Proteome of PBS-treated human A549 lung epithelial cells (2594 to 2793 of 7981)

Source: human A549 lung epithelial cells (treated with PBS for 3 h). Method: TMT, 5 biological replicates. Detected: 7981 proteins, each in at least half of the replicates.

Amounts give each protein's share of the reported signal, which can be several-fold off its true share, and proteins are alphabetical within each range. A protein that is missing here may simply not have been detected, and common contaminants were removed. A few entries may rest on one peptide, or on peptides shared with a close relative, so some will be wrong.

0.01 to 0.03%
A1L389 [0.806310848866837]; A1L494 [0.782600540540541]; A4FTV3 [0.942156557272379]; A6NEP5 [0.407855696202532]; A6NGD9 [0.333573836142166]; A6NKU0 [0.939733299271938]; A8K685 [0.650215880192145]; A8K775 [0.913210729945834]; ABR (Active breakpoint cluster region-related protein) [Q12979]; ACAT2 (Acetyl-CoA acetyltransferase, cytosolic) [Q9BWD1].
ACOT13 (Acyl-coenzyme A thioesterase 13) [Q9NPJ3]; ACSL1 (Long-chain-fatty-acid--CoA ligase 1) [P33121]; ACTR5 (Actin-related protein 5) [Q9H9F9]; ADAM9 (Disintegrin and metalloproteinase domain-containing protein 9) [Q13443]; AFTPH (Aftiphilin) [Q6ULP2]; ALX1 (ALX homeobox protein 1) [Q15699]; ARHGEF10 (Rho guanine nucleotide exchange factor 10) [O15013]; ARMT1 (Damage-control phosphatase ARMT1) [Q9H993]; ARPC4 (Actin-related protein 2/3 complex subunit 4) [P59998]; AUP1 (Lipid droplet-regulating VLDL assembly factor AUP1) [Q9Y679].
B2RDC7 [0.925542131589073]; B2RP19 [0.633425039079153]; B3KTD1 [0.958475053954551]; B3KVH1 [0.40800949066751]; B4DML0 [0.670625473950288]; BABAM1 (BRISC and BRCA1-A complex member 1) [Q9NWV8]; BACC1 (BPTF-associated chromatin complex component 1) [Q8IXM2]; BAX (Apoptosis regulator BAX) [Q07812]; BCAT2 (Branched-chain-amino-acid aminotransferase, mitochondrial) [O15382]; BIN1 (Myc box-dependent-interacting protein 1) [O00499].
BOLA3 (BolA-like protein 3) [Q53S33]; BTAF1 (TATA-binding protein-associated factor 172) [O14981]; CAPZA2 (F-actin-capping protein subunit alpha-2) [P47755]; CARHSP1 (Calcium-regulated heat-stable protein 1) [Q9Y2V2]; CARMIL1 (F-actin-uncapping protein LRRC16A) [Q5VZK9]; CASP8 (Caspase-8) [Q14790]; CCDC137 (Coiled-coil domain-containing protein 137) [Q6PK04]; CDC16 (Cell division cycle protein 16 homolog) [Q13042]; CDC42 (Cell division control protein 42 homolog) [P60953]; CDCA8 (Borealin) [Q53HL2].
CENPE (Centromere-associated protein E) [Q02224]; CHCHD4 (Mitochondrial intermembrane space import and assembly protein 40) [Q8N4Q1]; CLMN (Calmin) [Q96JQ2]; COG6 (Conserved oligomeric Golgi complex subunit 6) [Q9Y2V7]; COMMD5 (COMM domain-containing protein 5) [Q9GZQ3]; CPT2 (Carnitine O-palmitoyltransferase 2, mitochondrial) [P23786]; CRLF3 (Cytokine receptor-like factor 3) [Q8IUI8]; CSK (Tyrosine-protein kinase CSK) [P41240]; CTBP2 (C-terminal-binding protein 2) [P56545]; CUL2 (Cullin-2) [Q13617].
CWC25 (Pre-mRNA-splicing factor CWC25 homolog) [Q9NXE8]; CYCS (Cytochrome c) [P99999]; D3DU84 [0.739732968536252]; D3DWS9 [0.996012006003001]; DDAH2 (Putative hydrolase DDAH2) [O95865]; DHPS (Deoxyhypusine synthase) [P49366]; DHX16 (Pre-mRNA-splicing factor ATP-dependent RNA helicase DHX16) [O60231]; DHX8 (ATP-dependent RNA helicase DHX8) [Q14562]; DNAJB12 (DnaJ homolog subfamily B member 12) [Q9NXW2]; DUSP3 (Dual specificity protein phosphatase 3) [P51452].
DVL2 (Segment polarity protein dishevelled homolog DVL-2) [O14641]; E7EP85 [0.963065856129686]; EIF2B1 (Translation initiation factor eIF2B subunit alpha) [Q14232]; EIF4ENIF1 (Eukaryotic translation initiation factor 4E transporter) [Q9NRA8]; ELOC (Elongin-C) [Q15369]; EMC7 (Endoplasmic reticulum membrane protein complex subunit 7) [Q9NPA0]; EMG1 (Ribosomal RNA small subunit methyltransferase NEP1) [Q92979]; ESYT2 (Extended synaptotagmin-2) [A0FGR8]; ETFDH (Electron transfer flavoprotein-ubiquinone oxidoreductase, mitochondrial) [Q16134]; EXOC4 (Exocyst complex component 4) [Q96A65].
EXOC5 (Exocyst complex component 5) [O00471]; FADS2 (Acyl-CoA 6-desaturase) [O95864]; FAM98A (Protein FAM98A) [Q8NCA5]; FASTKD2 (FAST kinase domain-containing protein 2, mitochondrial) [Q9NYY8]; FNDC3A (Fibronectin type-III domain-containing protein 3A) [Q9Y2H6]; GFPT2 (Glutamine--fructose-6-phosphate aminotransferase [isomerizing] 2) [O94808]; GGA3 (ADP-ribosylation factor-binding protein GGA3) [Q9NZ52]; GGH (Gamma-glutamyl hydrolase) [Q92820]; GNA13 (Guanine nucleotide-binding protein subunit alpha-13) [Q14344]; GPATCH2 (G patch domain-containing protein 2) [Q9NW75].
GPRIN3 (G protein-regulated inducer of neurite outgrowth 3) [Q6ZVF9]; HAT1 (Histone acetyltransferase type B catalytic subunit) [O14929]; HAUS3 (HAUS augmin-like complex subunit 3) [Q68CZ6]; HAX1 (HCLS1-associated protein X-1) [O00165]; hsa:1176 [0.497346809473525]; hsa:118460 [0.45395835261453]; hsa:28960 [0.97758852397131]; hsa:2960 [0.497096452830189]; hsa:51645 [0.687997768168503]; hsa:57129 [0.357563203392595].
hsa:58490 [0.880330203442879]; hsa:9943 [0.466136676349182]; IFI35 (Interferon-induced 35 kDa protein) [P80217]; IGFBP4 (Insulin-like growth factor-binding protein 4) [P22692]; IMP4 (U3 small nucleolar ribonucleoprotein protein IMP4) [Q96G21]; INTS6 (Integrator complex subunit 6) [Q9UL03]; KIF13B (Kinesin-like protein KIF13B) [Q9NQT8]; KYAT3 (Kynurenine--oxoglutarate transaminase 3) [Q6YP21]; LAMTOR5 (Ragulator complex protein LAMTOR5) [O43504]; LENG8 (Leukocyte receptor cluster member 8) [Q96PV6].
MAD2L1 (Mitotic spindle assembly checkpoint protein MAD2A) [Q13257]; MAP1S (Microtubule-associated protein 1S) [Q66K74]; MARCKSL1 (MARCKS-related protein) [P49006]; MED29 (Mediator of RNA polymerase II transcription subunit 29) [Q9NX70]; MIER1 (Mesoderm induction early response protein 1) [Q8N108]; MKLN1 (Muskelin) [Q9UL63]; MON2 (Protein MON2 homolog) [Q7Z3U7]; MOV10 (Helicase MOV-10) [Q9HCE1]; MRPL41 (Large ribosomal subunit protein mL41) [Q8IXM3]; MRPS26 (Small ribosomal subunit protein mS26) [Q9BYN8].
MRRF (Ribosome-recycling factor, mitochondrial) [Q96E11]; NDUFB6 (NADH dehydrogenase [ubiquinone] 1 beta subcomplex subunit 6) [O95139]; NDUFB9 (NADH dehydrogenase [ubiquinone] 1 beta subcomplex subunit 9) [Q9Y6M9]; NDUFS8 (NADH dehydrogenase [ubiquinone] iron-sulfur protein 8, mitochondrial) [O00217]; NEDD4 (E3 ubiquitin-protein ligase NEDD4) [P46934]; NHP2 (H/ACA ribonucleoprotein complex subunit 2) [Q9NX24]; NIPBL (Nipped-B-like protein) [Q6KC79]; NLRP2 (NACHT, LRR and PYD domains-containing protein 2) [Q9NX02]; NOC4L (Nucleolar complex protein 4 homolog) [Q9BVI4]; NPM3 (Nucleoplasmin-3) [O75607].
NRBP1 (Nuclear receptor-binding protein) [Q9UHY1]; NSD1 (Histone-lysine N-methyltransferase, H3 lysine-36 specific) [Q96L73]; NSMCE4A (Non-structural maintenance of chromosomes element 4 homolog A) [Q9NXX6]; NUDCD2 (NudC domain-containing protein 2) [Q8WVJ2]; NUP35 (Nucleoporin NUP35) [Q8NFH5]; NUP85 (Nuclear pore complex protein Nup85) [Q9BW27]; OSBPL9 (Oxysterol-binding protein-related protein 9) [Q96SU4]; OTUD6B (Deubiquitinase OTUD6B) [Q8N6M0]; P3H1 (Prolyl 3-hydroxylase 1) [Q32P28]; PAIP1 (Polyadenylate-binding protein-interacting protein 1) [Q9H074].
PDCD4 (Programmed cell death protein 4) [Q53EL6]; PELO (Protein pelota homolog) [Q9BRX2]; PIP4K2A (Phosphatidylinositol 5-phosphate 4-kinase type-2 alpha) [P48426]; PLD3 (5'-3' exonuclease PLD3) [Q8IV08]; PLPBP (Pyridoxal phosphate homeostasis protein) [O94903]; PNKP (Bifunctional polynucleotide phosphatase/kinase) [Q96T60]; POLD2 (DNA polymerase delta subunit 2) [P49005]; POLR3B (DNA-directed RNA polymerase III subunit RPC2) [Q9NW08]; POLR3D (DNA-directed RNA polymerase III subunit RPC4) [P05423]; PPP1R14A (Protein phosphatase 1 regulatory subunit 14A) [Q96A00].
PPP1R2 (Protein phosphatase inhibitor 2) [P41236]; PPWD1 (Peptidylprolyl isomerase domain and WD repeat-containing protein 1) [Q96BP3]; PRCC (Proline-rich protein PRCC) [Q92733]; PRKRA (Interferon-inducible double-stranded RNA-dependent protein kinase activator A) [O75569]; PRPF18 (Pre-mRNA-splicing factor 18) [Q99633]; PRTFDC1 (Phosphoribosyltransferase domain-containing protein 1) [Q9NRG1]; PSMB1 (Proteasome subunit beta type-1) [P20618]; PTPRF (Receptor-type tyrosine-protein phosphatase F) [P10586]; PYM1 (Partner of Y14 and mago) [Q9BRP8]; RAB1B (Ras-related protein Rab-1B) [Q9H0U4].
RAB8A (Ras-related protein Rab-8A) [P61006]; RAPGEF6 (Rap guanine nucleotide exchange factor 6) [Q8TEU7]; RFK (Riboflavin kinase) [Q969G6]; RNF2 (E3 ubiquitin-protein ligase RING2) [Q99496]; RPIA (Ribose-5-phosphate isomerase) [P49247]; S100A16 (Protein S100-A16) [Q96FQ6]; S100A4 (Protein S100-A4) [P26447]; SAMM50 (Sorting and assembly machinery component 50 homolog) [Q9Y512]; SDC1 (Syndecan-1) [P18827]; SEC23B (Protein transport protein Sec23B) [Q15437].
SGO2 (Shugoshin 2) [Q562F6]; SLC25A12 (Electrogenic aspartate/glutamate antiporter SLC25A12, mitochondrial) [O75746]; SMG8 (Nonsense-mediated mRNA decay factor SMG8) [Q8ND04]; SPG7 (Mitochondrial inner membrane m-AAA protease component paraplegin) [Q9UQ90]; SPTLC2 (Serine palmitoyltransferase 2) [O15270]; SRPK1 (SRSF protein kinase 1) [Q96SB4]; STAT3 (Signal transducer and activator of transcription 3) [P40763]; STEEP1 (STING ER exit protein) [Q9H5V9]; STIM1 (Stromal interaction molecule 1) [Q13586]; STT3A (Dolichyl-diphosphooligosaccharide--protein glycosyltransferase subunit STT3A) [P46977].
TDP2 (Tyrosyl-DNA phosphodiesterase 2) [O95551]; TECR (Very-long-chain enoyl-CoA reductase) [Q9NZ01]; TIMELESS (Protein timeless homolog) [Q9UNS1]; TM9SF3 (Transmembrane 9 superfamily member 3) [Q9HD45]; TNFAIP2 (Tumor necrosis factor alpha-induced protein 2) [Q03169]; TRAPPC4 (Trafficking protein particle complex subunit 4) [Q9Y296]; TRIM5 (Tripartite motif-containing protein 5) [Q9C035]; TRIT1 (tRNA dimethylallyltransferase) [Q9H3H1]; TRMT1L (tRNA (guanine(27)-N(2))-dimethyltransferase) [Q7Z2T5]; TTK (Dual specificity protein kinase TTK) [P33981].
TUBB2A (Tubulin beta-2A chain) [Q13885]; TUBG1 (Tubulin gamma-1 chain) [P23258]; UBA5 (Ubiquitin-like modifier-activating enzyme 5) [Q9GZZ9]; UBAP1 (Ubiquitin-associated protein 1) [Q9NZ09]; UBE2G2 (Ubiquitin-conjugating enzyme E2 G2) [P60604]; UBE2R2 (Ubiquitin-conjugating enzyme E2 R2) [Q712K3]; UCK2 (Uridine-cytidine kinase 2) [Q9BZX2]; UFM1 (Ubiquitin-fold modifier 1) [P61960]; USP4 (Ubiquitin carboxyl-terminal hydrolase 4) [Q13107]; VPS4A (Vacuolar protein sorting-associated protein 4A) [Q9UN37].
VTA1 (Vacuolar protein sorting-associated protein VTA1 homolog) [Q9NP79]; WASL (Actin nucleation-promoting factor WASL) [O00401]; WDR36 (WD repeat-containing protein 36) [Q8NI36]; WDR75 (WD repeat-containing protein 75) [Q8IWA0]; YARS2 (Tyrosine--tRNA ligase, mitochondrial) [Q9Y2Z4]; YTHDC1 (YTH domain-containing protein 1) [Q96MU7]; ZFAND5 (AN1-type zinc finger protein 5) [O76080]; ZFP36L2 (mRNA decay activator protein ZFP36L2) [P47974]; ZMAT2 (Zinc finger matrin-type protein 2) [Q96NC0].

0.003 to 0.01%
CWC22 (Pre-mRNA-splicing factor CWC22 homolog) [Q9HCG8].